# ACOT7 (Cytosolic acyl coenzyme A thioester hydrolase) in Homo sapiens (entries 1 to 272 of 1089)

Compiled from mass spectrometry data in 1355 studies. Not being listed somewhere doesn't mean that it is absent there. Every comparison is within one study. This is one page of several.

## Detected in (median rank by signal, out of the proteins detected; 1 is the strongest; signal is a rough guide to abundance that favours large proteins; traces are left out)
• dentate gyrus | no. 86 of 4900 (1 study)
• CA1 region of hippocampus | no. 120 of 5300 (1 study)
• DKFZ-BT40 cells | no. 120 of 5600 (1 study)
• brainstem | no. 110 of 4000 (1 study)
• SK-MEL-28 cells | no. 150 of 7000 (2 studies, 140 to 150)
• MFM223 and MDA-MB-231 cells | no. 150 of 6900 (1 study)
• perirhinal cortex | no. 130 of 4900 (1 study)
• iPSC-derived neurons | no. 160 of 6800 (6 studies, 54 to 390)
• iPSC-derived dopaminergic neurons | no. 200 of 8800 (1 study)
• entorhinal cortex | no. 150 of 4800 (1 study)
• KURAMOCHI cells | no. 160 of 5100 (1 study)
• NIH:OVCAR-3 cells | no. 160 of 4900 (1 study)
• induced neurons | no. 190 of 5900 (5 studies, 52 to 2400)
• HEK293A cells | no. 160 of 4400 (1 study)
• SK-MEL-2 cells | no. 210 of 6600 (1 study)
• BT40 cells | no. 180 of 4600 (1 study)
• iPSC-derived midbrain dopaminergic neurons | no. 230 of 6800 (2 studies, 160 to 290)
• hippocampal graft (Homo sapiens with Mus musculus) | no. 240 of 7600 (1 study)
• aortic smooth muscle cells | no. 200 of 5300 (1 study)
• iPSC-derived cortical neurons | no. 210 of 5500 (2 studies, 150 to 280)
• IGROV1 cells | no. 210 of 5200 (1 study)
• cardiac endothelial cells | no. 270 of 8400 (1 study)
• 1321N1 cells | no. 330 of 11000 (1 study)
• NBL-S cells | no. 200 of 3900 (1 study)
• cortical neurons | no. 150 of 2200 (1 study)
• HEK293 Flp-In cells | no. 300 of 8400 (1 study)
• LX-2 cells | no. 290 of 7300 (2 studies, 260 to 310)
• neurons | no. 260 of 5800 (1 study)
• SH-SY5Y cells | no. 290 of 7100 (15 studies, middle half 240 to 500)
• temporal cortex | no. 240 of 4800 (2 studies, 130 to 350)
• CaOV3 cells | no. 250 of 5000 (1 study)
• SW1990 cells | no. 300 of 7000 (1 study)
• Merkel cell carcinoma xenograft tumor (Homo sapiens with Mus musculus) | no. 370 of 11000 (1 study)
• Jurkat cells | no. 280 of 5900 (18 studies, middle half 220 to 440)
• hippocampus | no. 240 of 4100 (4 studies, 120 to 300)
• lung endothelial cells | no. 350 of 8500 (1 study)
• lung microvascular endothelial cells | no. 260 of 4600 (1 study)
• liver endothelial cells | no. 370 of 8400 (1 study)
• ES-2 cells | no. 280 of 4800 (1 study)
• MDA-MB-415 cells | no. 260 of 4000 (1 study)
• cholangiocytes | no. 350 of 7500 (1 study)
• meninges | no. 200 of 2400 (1 study)
• middle temporal gyrus | no. 230 of 3200 (1 study)
• medulla oblongata | no. 220 of 2900 (1 study)
• iPSC-derived cardiomyocyte differentiation culture | no. 270 of 4400 (1 study)
• double-positive cells | no. 310 of 5800 (1 study)
• NT2-D1 cells | no. 280 of 4800 (1 study)
• NLF cells | no. 250 of 3600 (1 study)
• Flp-In 293 cells | no. 370 of 7700 (1 study)
• NCI-H2030 cells | no. 320 of 5600 (2 studies)
• neural stem cells | no. 390 of 8400 (2 studies, 360 to 420)
• cerebral cortex | no. 290 of 4600 (6 studies, 180 to 390)
• QBI-293 cells | no. 360 of 7000 (1 study)
• HBEC3-KT cells | no. 300 of 4600 (1 study)
• low-grade serous ovarian cancer cells | no. 260 of 3400 (1 study)
• kidney endothelial cells | no. 410 of 8500 (1 study)
• A375R cells | no. 330 of 5600 (1 study)
• A375 cells | no. 340 of 5600 (16 studies, middle half 280 to 530)
• sensorimotor cortex | no. 250 of 3200 (1 study)
• temporal lobe | no. 280 of 3800 (1 study)
• iPSC-derived endothelial cells | no. 370 of 6700 (1 study)
• PC-3 and PC-3M cells | no. 230 of 2600 (1 study)
• BLM cells | no. 400 of 7700 (1 study)
• brain endothelial cells | no. 420 of 8500 (1 study)
• brain | no. 300 of 4300 (6 studies, 84 to 820)
• cortical plate | no. 240 of 2600 (1 study)
• SEM cells | no. 420 of 8100 (1 study)
• neuroepithelial stem cells | no. 260 of 3200 (1 study)
• frontal cortex | no. 280 of 3500 (6 studies, 230 to 320)
• H1299 cells | no. 410 of 7300 (3 studies, 400 to 790)
• OVSAHO cells | no. 340 of 5000 (1 study)
• pancreatic cancer cells | no. 380 of 6300 (3 studies, 150 to 470)
• substantia nigra | no. 280 of 3200 (4 studies, 270 to 400)
• organotypic epidermis | no. 400 of 6700 (1 study)
• A2780 cells | no. 380 of 6100 (4 studies, 240 to 590)
• blood outgrowth endothelial cells | no. 450 of 8300 (1 study)
• Flp-In T-REx 293 cells | no. 450 of 8300 (1 study)
• endothelial colony forming cells | no. 460 of 8300 (1 study)
• SK-MEL-239 cells | no. 340 of 4700 (1 study)
• SK-MEL-147 cells | no. 450 of 8000 (1 study)
• diffuse intrinsic pontine glioma cells | no. 260 of 2600 (1 study)
• white matter | no. 230 of 2000 (6 studies, 160 to 460)
• DKFZ-BT66 cells | no. 390 of 5700 (1 study)
• HAP1 cells | no. 440 of 7000 (12 studies, middle half 360 to 710)
• olfactory bulb | no. 290 of 3000 (2 studies, 200 to 380)
• MelJuSo cells | no. 370 of 5000 (2 studies, 270 to 480)
• EGI-1 cells | no. 400 of 5800 (1 study)
• premotor cortex | no. 320 of 3700 (1 study)
• LPS141 cells | no. 430 of 6600 (1 study)
• MAST109 cells | no. 500 of 8700 (1 study)
• SU-DIPGXIII cells | no. 270 of 2600 (1 study)
• SNU-387 cells | no. 430 of 6300 (2 studies, 420 to 440)
• HMy2.C1R cells | no. 480 of 7700 (1 study)
• BJ-5ta cells | no. 440 of 6400 (1 study)
• WaGa cells (Homo sapiens with Merkel cell polyomavirus) | no. 360 of 4200 (1 study)
• dorsolateral prefrontal cortex | no. 300 of 2800 (1 study)
• KCNR cells | no. 530 of 8700 (1 study)
• mammary epithelial and breast cancer cell lines | no. 370 of 4300 (1 study)
• MOLT-4 cells | no. 430 of 5600 (2 studies, 300 to 560)
• olfactory neuroepithelial cells | no. 310 of 2900 (1 study)
• EA.hy926 cells | no. 520 of 7900 (2 studies, 390 to 650)
• HUVEC-CS cells | no. 450 of 5900 (1 study)
• SupT1 cells | no. 280 of 2300 (1 study)
• glioma stem cells | no. 500 of 7000 (3 studies, 450 to 680)
• SaOS-2 cells | no. 440 of 5400 (2 studies, 430 to 440)
• luminal progenitor cells | no. 460 of 5800 (1 study)
• PeTa cells | no. 360 of 3700 (1 study)
• MD55A3 cells | no. 530 of 7700 (1 study)
• prefrontal cortex | no. 250 of 1600 (3 studies, 190 to 300)
• fibroblasts (Homo sapiens with human cytomegalovirus) | no. 500 of 6600 (1 study)
• lymphoma cell lines | no. 590 of 9100 (1 study)
• PC-3 cells | no. 470 of 5800 (10 studies, middle half 340 to 500)
• U251 cells | no. 460 of 5400 (3 studies, 360 to 490)
• parietal cortex | no. 380 of 3700 (1 study)
• MIA PaCa-2 cells | no. 450 of 5200 (12 studies, middle half 360 to 570)
• telencephalic organoids | no. 490 of 5900 (1 study)
• skin organoid epidermis | no. 530 of 7100 (1 study)
• 2102Ep cells | no. 360 of 3200 (1 study)
• LM3 cells | no. 460 of 5300 (1 study)
• cerebral organoids | no. 490 of 5700 (8 studies, middle half 320 to 730)
• midbrain organoids | no. 430 of 4400 (2 studies, 180 to 680)
• cerebellum | no. 400 of 3700 (5 studies, 220 to 600)
• colon cancer cells | no. 520 of 6100 (1 study)
• T24 cells | no. 440 of 4400 (4 studies, 280 to 980)
• epidermal keratinocytes | no. 360 of 2900 (3 studies, 310 to 1800)
• keratinocytes | no. 430 of 4100 (6 studies, 130 to 1400)
• occipital cortex | no. 410 of 3800 (1 study)
• T-REx-293 cells | no. 560 of 7100 (2 studies, 520 to 610)
• BE(2)-C cells | no. 500 of 5400 (2 studies, 440 to 550)
• Mast97 cells | no. 630 of 8700 (1 study)
• induced pluripotent stem cells | no. 570 of 7000 (20 studies, middle half 400 to 860)
• BT12 cells | no. 330 of 2400 (1 study)
• OMM2.5 cells | no. 400 of 3400 (1 study)
• H441 cells | no. 610 of 7700 (2 studies, 540 to 680)
• NB1 cells | no. 640 of 8300 (2 studies, 310 to 960)
• colorectal cancer organoids | no. 550 of 6200 (3 studies, 530 to 1100)
• KM12SM cells | no. 570 of 6700 (1 study)
• Ewing sarcoma cells | no. 600 of 7300 (1 study)
• HFFF2 cells (Homo sapiens with Human betaherpesvirus 5) | no. 580 of 6800 (1 study)
• RKO cells | no. 510 of 5200 (9 studies, middle half 470 to 720)
• hCMEC/D3 cells | no. 530 of 5500 (2 studies, 400 to 660)
• LS180 cells | no. 740 of 11000 (1 study)
• OVCAR-8 cells | no. 460 of 4100 (2 studies, 340 to 580)
• subplate | no. 200 of 830 (1 study)
• MNT-1 cells | no. 540 of 5800 (2 studies, 520 to 570)
• HEL cells | no. 530 of 5500 (1 study)
• LS174T cells | no. 500 of 4700 (2 studies, 350 to 650)
• SW1463 cells | no. 670 of 8600 (1 study)
• cardiac fibroblasts | no. 410 of 3200 (2 studies, 200 to 620)
• A673 cells | no. 560 of 5900 (2 studies, 440 to 670)
• SCC-25 cells | no. 420 of 3300 (1 study)
• HT-1080 cells | no. 520 of 5000 (5 studies, 330 to 1100)
• LUHMES cells | no. 510 of 4700 (2 studies, 460 to 560)
• JHOC-5 cells | no. 610 of 6900 (2 studies, 440 to 790)
• OKF6/TERT1 cells | no. 480 of 4100 (1 study)
• T2 cells | no. 510 of 4700 (1 study)
• SKOV3-IP1 cells | no. 590 of 6300 (1 study)
• MV4-11 cells | no. 620 of 6700 (5 studies, 310 to 1200)
• OPM-2 cells | no. 680 of 8100 (1 study)
• glioblastoma stem cells | no. 410 of 2900 (2 studies, 230 to 580)
• HCT116 cells | no. 550 of 5300 (33 studies, middle half 410 to 640)
• Purkinje cells | no. 440 of 3400 (1 study)
• 2-cell embryo | no. 590 of 6100 (1 study)
• HMEC-1 cells | no. 440 of 3300 (1 study)
• pericytes | no. 620 of 6500 (1 study)
• NCI-H23 cells | no. 560 of 5400 (2 studies, 290 to 840)
• placenta barrier model | no. 640 of 7000 (1 study)
• iPSC-derived midbrain progenitor cells | no. 630 of 6700 (1 study)
• SK-N-SH cells (Homo sapiens with Severe acute respiratory syndrome coronavirus 2) | no. 530 of 4600 (1 study)
• HCC1937 cells | no. 500 of 4100 (1 study)
• NCI-H660 cells | no. 760 of 9500 (1 study)
• T-ALL cells | no. 540 of 4800 (2 studies, 460 to 620)
• germinal vesicle oocytes | no. 610 of 6000 (1 study)
• meibomian gland carcinoma cells | no. 480 of 3800 (1 study)
• cortical organoids | no. 550 of 4800 (5 studies, 260 to 900)
• aortic endothelial cells | no. 620 of 6100 (2 studies, 320 to 920)
• patient-derived glioblastoma cells | no. 510 of 4100 (1 study)
• LP-1 cells | no. 720 of 8100 (1 study)
• pluripotent stem cells | no. 600 of 5600 (1 study)
• podocytes | no. 410 of 2700 (2 studies)
• H9 embryonic stem cells | no. 540 of 4600 (1 study)
• SW480 cells | no. 650 of 6500 (9 studies, middle half 510 to 790)
• SK-N-BE(2) cells (Homo sapiens with Human alphaherpesvirus 3) | no. 600 of 5600 (1 study)
• Hs68 cells | no. 270 of 1200 (1 study)
• JeKo-1 cells | no. 600 of 5500 (1 study)
• cultured cancer cells | no. 740 of 8300 (1 study)
• limbal epithelial stem cells | no. 520 of 4100 (1 study)
• 293T cells (Homo sapiens with Severe acute respiratory syndrome coronavirus 2) | no. 710 of 7600 (1 study)
• dermal microvascular endothelial cells | no. 670 of 6700 (2 studies, 220 to 1100)
• WM239A cells | no. 690 of 7200 (1 study)
• N/TERT-1 keratinocytes | no. 680 of 6900 (1 study)
• HUVEC | no. 640 of 6000 (7 studies, 360 to 1200)
• RS4;11 cells | no. 630 of 5800 (1 study)
• neural progenitor cells | no. 630 of 5700 (5 studies, 430 to 670)
• trophectoderm-like cells | no. 780 of 8600 (1 study)
• cervical squamous cell carcinoma cells | no. 670 of 6300 (1 study)
• BT-474 cells | no. 640 of 5800 (4 studies, 520 to 1200)
• fibroblasts (Homo sapiens with Murine respirovirus) | no. 720 of 7300 (1 study)
• SK-N-BE(2) cells | no. 680 of 6600 (2 studies, 650 to 720)
• KM12C cells | no. 700 of 6800 (1 study)
• UPMM2 cells | no. 460 of 3000 (1 study)
• 451Lu cells | no. 540 of 4000 (1 study)
• SK-N-BE(2)-C cells | no. 590 of 4700 (1 study)
• U1 cells (Homo sapiens with Human immunodeficiency virus 1) | no. 690 of 6400 (1 study)
• oocytes | no. 380 of 1900 (1 study)
• Panc-1 cells | no. 660 of 5900 (7 studies, 570 to 1000)
• glioblastoma tumor | no. 490 of 3100 (1 study)
• bronchial epithelial cells (Homo sapiens with Severe acute respiratory syndrome coronavirus 2) | no. 650 of 5400 (1 study)
• coronary artery endothelial cells | no. 550 of 3900 (4 studies, 340 to 700)
• T cells | no. 550 of 3900 (6 studies, 290 to 2100)
• pancreatic stellate cells | no. 460 of 2600 (2 studies, 300 to 610)
• MCF10A cells | no. 600 of 4500 (10 studies, middle half 500 to 910)
• 143B cells | no. 600 of 4500 (1 study)
• SNU-C5 cells (Homo sapiens with Escherichia coli) | no. 860 of 9100 (1 study)
• trophectoderm stem cells | no. 490 of 3000 (1 study)
• bronchial epithelial cells | no. 550 of 3700 (3 studies, 360 to 810)
• pericytes (Homo sapiens with Human immunodeficiency virus 1 with Severe acute respiratory syndrome coronavirus 2) | no. 730 of 6500 (1 study)
• BxPC-3 cells | no. 520 of 3300 (3 studies, 520 to 830)
• AGS cells | no. 660 of 5300 (3 studies, 390 to 820)
• neuroblastoma cells | no. 470 of 2700 (2 studies, 320 to 630)
• pericytes (Homo sapiens with Severe acute respiratory syndrome coronavirus 2) | no. 740 of 6500 (1 study)
• prostate cancer cells | no. 770 of 7100 (3 studies, 670 to 3400)
• striatum | no. 270 of 840 (1 study)
• B-ALL cells | no. 390 of 1800 (1 study)
• iPSC-derived astrocytes | no. 760 of 6800 (4 studies, 490 to 1100)
• embryoid bodies | no. 780 of 7200 (1 study)
• A1847 cells | no. 610 of 4400 (1 study)
• WI-38 cells | no. 460 of 2500 (1 study)
• brain microvascular endothelial cells | no. 650 of 4900 (5 studies, 620 to 700)
• BT-549 cells | no. 720 of 5900 (4 studies, 310 to 900)
• HK-2 cells | no. 630 of 4600 (2 studies, 460 to 810)
• UPMM3 cells | no. 530 of 3200 (1 study)
• bronchial epithelial cells (Homo sapiens with Severe acute respiratory syndrome-related coronavirus) | no. 690 of 5400 (1 study)
• SNU-C5 cells | no. 850 of 8000 (1 study)
• N/TERT keratinocytes | no. 650 of 4700 (1 study)
• OCI cells | no. 510 of 2900 (1 study)
• HEK293 cells | no. 700 of 5400 (53 studies, middle half 480 to 950)
• GP2d cells | no. 760 of 6200 (1 study)
• hESC-derived organoids | no. 810 of 7200 (1 study)
• frontal lobe | no. 520 of 3000 (1 study)
• U-87 MG cells | no. 830 of 7400 (3 studies, 810 to 1100)
• LN-229 cells | no. 520 of 2900 (1 study)
• medulloblastoma | no. 850 of 7700 (2 studies, 500 to 1200)
• HFE cells | no. 400 of 1700 (1 study)
• CD8+ CAR-T cells | no. 780 of 6400 (1 study)
• gingival fibroblasts (Homo sapiens with Human alphaherpesvirus 1) | no. 700 of 5200 (1 study)
• SK-BR-3 cells | no. 730 of 5600 (3 studies, 630 to 1000)
• brainstem organoids | no. 540 of 3000 (1 study)
• pancreatic duct-like organoids | no. 700 of 5200 (2 studies, 520 to 880)
• PSN1 cells | no. 920 of 8900 (1 study)
• SW48 cells | no. 570 of 3400 (1 study)
• mammary xenograft tumor (Homo sapiens with Mus musculus) | no. 890 of 8100 (1 study)
• AC16 cells (Homo sapiens with Severe acute respiratory syndrome coronavirus 2) | no. 650 of 4400 (1 study)
• Kasumi-1 cells | no. 700 of 5000 (2 studies, 370 to 1000)
• CD4+ T cells | no. 880 of 7700 (3 studies, 720 to 2300)
• spinal cord | no. 290 of 820 (1 study)
• Hs 578T cells | no. 750 of 5600 (2 studies, 300 to 1200)
• DU145 cells | no. 790 of 6200 (2 studies, 480 to 1100)
• iPSC-derived neural stem cells (Homo sapiens with Zika virus) | no. 390 of 1500 (1 study)
• AC16 cells | no. 810 of 6500 (2 studies, 630 to 990)
• SW620 cells | no. 720 of 5000 (6 studies, 610 to 730)
• embryonic stem cells | no. 860 of 7100 (6 studies, 650 to 1800)
• ChiPS4 cells | no. 630 of 3900 (1 study)
• LNCaP-abl cells | no. 440 of 1900 (1 study)
• HEK293T cells | no. 740 of 5300 (45 studies, middle half 590 to 1100)
• MM.1S cells | no. 770 of 5600 (8 studies, middle half 530 to 1200)
• low-grade serous ovarian carcinoma cell lines | no. 760 of 5500 (1 study)
• bladder cancer cell lines | no. 720 of 4900 (1 study)
• iPSC-derived neural stem cells | no. 400 of 1500 (1 study)
• OV81.2 cells | no. 870 of 7200 (1 study)
• dental pulp stem cells | no. 680 of 4400 (1 study)
• retina | no. 660 of 4100 (2 studies, 600 to 720)